# RHTO_01154, Prenylcysteine oxidase, Rhodotorula toruloides [M7XDP6]

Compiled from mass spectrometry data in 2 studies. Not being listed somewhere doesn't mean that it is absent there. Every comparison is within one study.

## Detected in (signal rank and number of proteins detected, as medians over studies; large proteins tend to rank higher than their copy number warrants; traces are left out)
cultured cells	no. 2000 of 2800 (1 study)

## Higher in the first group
Rhodotorula toruloides cells grown on xylose in batch bioreactors | 120 h stationary phase vs 48 h exponential phase | 1.5x (n=3)
Rhodotorula toruloides cells grown on xylose in batch bioreactors | 168 h late stationary phase vs 48 h exponential phase | 1.6x (n=3)